**Oryctolagus cuniculus Glutathione S-transferase (GSTM3)**

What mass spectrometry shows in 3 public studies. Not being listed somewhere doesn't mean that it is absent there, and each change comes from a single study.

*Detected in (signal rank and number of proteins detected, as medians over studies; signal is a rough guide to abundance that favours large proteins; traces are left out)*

  seminal plasma	rank 95 of 460 (1 study)
  heart left ventricle	rank 390 of 4300 (1 study)

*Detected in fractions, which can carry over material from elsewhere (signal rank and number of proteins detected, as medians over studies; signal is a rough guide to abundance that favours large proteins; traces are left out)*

  brain, extracellular vesicles	rank 340 of 1600 (1 study)